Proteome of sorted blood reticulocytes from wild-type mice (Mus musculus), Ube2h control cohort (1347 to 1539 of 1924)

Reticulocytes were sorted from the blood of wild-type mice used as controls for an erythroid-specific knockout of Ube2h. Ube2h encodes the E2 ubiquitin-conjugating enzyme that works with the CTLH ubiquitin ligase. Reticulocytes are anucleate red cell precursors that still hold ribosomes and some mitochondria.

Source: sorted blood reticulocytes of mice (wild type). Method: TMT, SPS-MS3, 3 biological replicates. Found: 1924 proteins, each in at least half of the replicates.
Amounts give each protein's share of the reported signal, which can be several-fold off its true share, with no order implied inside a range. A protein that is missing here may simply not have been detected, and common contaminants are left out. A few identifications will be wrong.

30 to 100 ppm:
gene,description
Aak1,AP2-associated protein kinase 1
Acot7,Cytosolic acyl coenzyme A thioester hydrolase
Actn4,Alpha-actinin-4
Adprh,ADP-ribosylhydrolase ARH1
Aip,AH receptor-interacting protein
Akr1e2,"1,5-anhydro-D-fructose reductase"
Akr7a2,Aflatoxin B1 aldehyde reductase member 2
Ank3,Ankyrin-3
Ankrd13a,Ankyrin repeat domain-containing protein 13A
Anxa2,Annexin A2
Anxa6,Annexin A6
Ap1g1,AP-1 complex subunit gamma-1
Araf,Serine/threonine-protein kinase A-Raf
Arf6,ADP-ribosylation factor 6
Arl2,ADP-ribosylation factor-like protein 2
Armc8,Armadillo repeat-containing protein 8
Asb6,Ankyrin repeat and SOCS box protein 6
Asns,Asparagine synthetase [glutamine-hydrolyzing]
Ass1,Argininosuccinate synthase
Atg4b,Cysteine protease
Atp5f1d,"ATP synthase F(1) complex subunit delta, mitochondrial"
Atp6v0c,V-type proton ATPase 16 kDa proteolipid subunit c
Atp6v1h,V-type proton ATPase subunit H
Atxn3,Ataxin-3
Bag5,BAG family molecular chaperone regulator 5
Bdh1,"D-beta-hydroxybutyrate dehydrogenase, mitochondrial"
Bmp2k,BMP-2-inducible protein kinase
Bnip1,Vesicle transport protein SEC20
Bnip3l,BCL2/adenovirus E1B 19 kDa protein-interacting protein 3-like
Braf,Serine/threonine-protein kinase B-raf
Brcc3,Lys-63-specific deubiquitinase BRCC36
Bzw2,eIF5-mimic protein 1
Cab39,Calcium-binding protein 39
Calcoco1,Calcium-binding and coiled-coil domain-containing protein 1
Casp8,Caspase-8
Ccdc124,Coiled-coil domain-containing protein 124
Cdk6,Cyclin-dependent kinase 6
Cdkn2c,Cyclin-dependent kinase 4 inhibitor C
Cfap36,Cilia- and flagella-associated protein 36
Clasp2,CLIP-associating protein 2
Cltb,Clathrin light chain B
Commd3,COMM domain-containing protein 3
Cops7a,COP9 signalosome complex subunit 7a
Crat,Carnitine O-acetyltransferase
Cryz,Quinone oxidoreductase
Czib,CXXC motif containing zinc binding protein
Dis3l2,DIS3-like exonuclease 2
Dnaja1,DnaJ homolog subfamily A member 1
Dtx3l,E3 ubiquitin-protein ligase DTX3L
Dyrk1a,Dual-specificity kinase
Echdc1,Ethylmalonyl-CoA decarboxylase
Ehbp1l1,EH domain-binding protein 1-like protein 1
Ehd4,EH domain-containing protein 4
Eif1,Eukaryotic translation initiation factor 1
Eif4ebp2,Eukaryotic translation initiation factor 4E-binding protein 2
Exoc3,Exocyst complex component 3
Fam50a,Protein FAM50A
Flad1,FAD synthase
Fryl,FRY-like transcription coactivator
Gemin4,Gem (Nuclear organelle) associated protein 4
Get3,ATPase GET3
Gipc1,PDZ domain-containing protein GIPC1
Gstm1,Glutathione transferase
Gtpbp2,GTP-binding protein 2
Gvin1,Interferon-induced very large GTPase 1
Gypc,Glycophorin-C
Herc6,E3 ISG15--protein ligase Herc6
Hmgcl,"Hydroxymethylglutaryl-CoA lyase, mitochondrial"
Hnrnpa1,Helix-destabilizing protein
Hnrnpm,Heterogeneous nuclear ribonucleoprotein M
Hsdl2,Hydroxysteroid dehydrogenase-like protein 2
Hspa1b,Heat shock 70 kDa protein 1B
Htt,Huntingtin
Hypk,Huntingtin-interacting protein K
Inpp5k,Inositol polyphosphate 5-phosphatase K
Ist1,IST1 homolog
Isyna1,Inositol-3-phosphate synthase 1
Itgb1,Integrin beta-1
Kcnab2,K(+) channel subunit beta-2
Kctd14,Potassium channel tetramerisation domain-containing 14
Khsrp,Far upstream element-binding protein 2
Kif13b,Kinesin family member 13B
Kif2c,Kinesin-like protein KIF2C
Klc1,Kinesin light chain
Lamp1,Lysosome-associated membrane glycoprotein 1
Larp4b,La-related protein 4B
Limd1,LIM domain-containing protein 1
Lztfl1,Leucine zipper transcription factor-like protein 1
Mapk3,Mitogen-activated protein kinase 3
Mbp,Myelin basic protein
Mdp1,Magnesium-dependent phosphatase 1
Mob2,MOB kinase activator 2
Mtor,Serine/threonine-protein kinase mTOR
Myl12a,"Myosin, light chain 12A, regulatory, non-sarcomeric"
Naa10,N-alpha-acetyltransferase 10
Naa35,"N-alpha-acetyltransferase 35, NatC auxiliary subunit"
Nadk2,"NAD kinase 2, mitochondrial"
Nbas,Neuroblastoma-amplified sequence
Ncl,Nucleolin
Ndufa13,NADH dehydrogenase [ubiquinone] 1 alpha subcomplex subunit 13
Ndufa5,NADH dehydrogenase [ubiquinone] 1 alpha subcomplex subunit 5
Ndufb10,NADH dehydrogenase [ubiquinone] 1 beta subcomplex subunit 10
Ndufb4,NADH dehydrogenase [ubiquinone] 1 beta subcomplex subunit 4
Ndufb8,"NADH dehydrogenase [ubiquinone] 1 beta subcomplex subunit 8, mitochondrial"
Ndufc2,NADH dehydrogenase [ubiquinone] 1 subunit C2
Nedd4l,HECT-type E3 ubiquitin transferase
Nle1,Notchless protein homolog 1
Nme1,Nucleoside diphosphate kinase A
Nono,Non-POU domain-containing octamer-binding protein
Nploc4,Nuclear protein localization protein 4 homolog
Npm1,Nucleophosmin
Nptn,Neuroplastin
Nudcd1,NudC domain-containing protein 1
Nup43,Nucleoporin Nup43
Osbpl8,Oxysterol-binding protein-related protein 8
Pacs1,Phosphofurin acidic cluster sorting protein 1
Pak2,Serine/threonine-protein kinase PAK 2
Pdha1,"Pyruvate dehydrogenase E1 component subunit alpha, somatic form, mitochondrial"
Plec,Plectin
Polr2g,DNA-directed RNA polymerase II subunit RPB7
Ppil1,Peptidyl-prolyl cis-trans isomerase-like 1
Ppm1a,Protein phosphatase 1A
Prcp,Lysosomal Pro-X carboxypeptidase
Psmg2,Proteasome assembly chaperone 2
Ptgr1,Prostaglandin reductase 1
Q9CX63,Protein IL-40
Rab12,Ras-related protein Rab-12
Rab2a,Ras-related protein Rab-2A
Rab31,"RAB31, member RAS oncogene family"
Rab5a,Ras-related protein Rab-5A
Rabgap1,Rab GTPase-activating protein 1
Rabggta,Geranylgeranyl transferase type-2 subunit alpha
Rbbp4,Histone-binding protein RBBP4
Rela,Transcription factor p65
Rheb,GTP-binding protein Rheb
Riok3,Serine/threonine-protein kinase RIO3
Ripk1,Receptor-interacting serine/threonine-protein kinase 1
Rmdn3,Regulator of microtubule dynamics protein 3
Rpe,Ribulose-phosphate 3-epimerase
Rps21,Small ribosomal subunit protein eS21
Rps27l,40S ribosomal protein S27
RTRAF,"RNA transcription, translation and transport factor protein"
Rwdd1,RWD domain-containing protein 1
Safb,Scaffold attachment factor B1
Serpina1a,Alpha-1-antitrypsin 1-1
Serpinb6a,"Serine (or cysteine) peptidase inhibitor, clade B, member 6a"
Sipa1,Signal-induced proliferation-associated protein 1
Skic2,Superkiller complex protein 2
Skic8,Superkiller complex protein 8
Slc12a6,Solute carrier family 12 member 6
Slc25a11,Mitochondrial 2-oxoglutarate/malate carrier protein
Smap2,Stromal membrane-associated protein 2
Snrnp70,U1 small nuclear ribonucleoprotein 70 kDa
Snx27,Sorting nexin-27
Srsf3,Serine/arginine-rich splicing factor 3
Ssr4,Signal sequence receptor subunit delta
Stat1,Signal transducer and activator of transcription
Stoml2,"Stomatin-like protein 2, mitochondrial"
Strn3,Striatin-3
Stt3a,Dolichyl-diphosphooligosaccharide--protein glycosyltransferase subunit STT3A
Sub1,Activated RNA polymerase II transcriptional coactivator p15
Suclg2,"Succinate--CoA ligase [GDP-forming] subunit beta, mitochondrial"
Tango2,Transport and Golgi organization 2 homolog
Tatdn1,Deoxyribonuclease TATDN1
Tbc1d24,TBC1 domain family member 24
Tbce,Tubulin-specific chaperone E
Them6,Protein THEM6
Timm50,Mitochondrial import inner membrane translocase subunit TIM50
Tjp1,Tight junction protein 1
Tmcc2,Transmembrane and coiled-coil domains protein 2
Tnpo2,Transportin-2
Top2b,DNA topoisomerase 2-beta
Trim56,E3 ubiquitin-protein ligase TRIM56
Trpv2,Transient receptor potential cation channel subfamily V member 2
Ttc7a,Tetratricopeptide repeat protein 7A
Tuba1c,Tubulin alpha-1C chain
Tubg1,Tubulin gamma-1 chain
Tyw5,tRNA wybutosine-synthesizing protein 5
Uap1,UDP-N-acetylhexosamine pyrophosphorylase
Ube2f,NEDD8-conjugating enzyme UBE2F
Ube2z,Ubiquitin-conjugating enzyme E2 Z
Ube3c,Ubiquitin-protein ligase E3C
Ubqln2,Ubiquilin-2
Ugp2,UTP--glucose-1-phosphate uridylyltransferase
Upf2,Regulator of nonsense transcripts 2
Uqcrq,Cytochrome b-c1 complex subunit 8
Vps25,Vacuolar protein-sorting-associated protein 25
Wdr77,Methylosome protein WDR77
Wdr91,WD repeat-containing protein 91
Ypel5,Protein yippee-like 5
Ythdc2,3'-5' RNA helicase YTHDC2
Znfx1,NFX1-type zinc finger-containing protein 1
Zpr1,Zinc finger protein ZPR1